Title: Free fatty acids in cecum tissue of Tritrichomonas musculis-colonized C57BL/6 mice

Wild-type C57BL/6 mice on a chow diet were colonized for 7 days with Tritrichomonas musculis, a protozoan commensal of the mouse gut, and the cecum tissue was then collected. Free fatty acids were extracted, methylated and measured by targeted GC-MS. The aim was to see whether colonization changes free polyunsaturated fatty acids, especially arachidonic acid, in the host intestine.

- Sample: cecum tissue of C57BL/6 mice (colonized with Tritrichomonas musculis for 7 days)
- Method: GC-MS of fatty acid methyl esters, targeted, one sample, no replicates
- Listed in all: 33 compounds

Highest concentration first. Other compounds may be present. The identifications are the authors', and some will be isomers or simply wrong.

rank	name
1	Oleic acid
2	Palmitic acid
3	Linoleic acid
4	Stearic acid
5	Arachidonic acid
6	Vaccenic acid
7	Palmitoleic acid
8	Docosahexaenoic acid
9	Dihomo-gamma-linolenic acid
10	Adrenic acid
11	Myristic acid
12	FA 18:3
13	Gondoic acid
14	Palmitelaidic acid
15	Docosapentaenoic acid
16	Eicosadienoic acid
17	Heptadecanoic acid
18	Eicosapentaenoic acid
19	Pentadecanoic acid
20	Behenic acid
21	Arachidic acid
22	FA 17:1
23	Erucic acid
24	gamma-Linolenic acid
25	Lignoceric acid
26	Lauric acid
27	Heneicosanoic acid
28	Brassidic acid
29	Tricosanoic acid
30	Myristoleic acid
31	Eicosatrienoic acid
32	Tridecanoic acid
33	Decanoic acid

Oleic, palmitic and linoleic acids lead, with arachidonic acid fifth and docosahexaenoic and dihomo-gamma-linolenic acids further down. The tissue retains some blood and may carry traces of luminal content.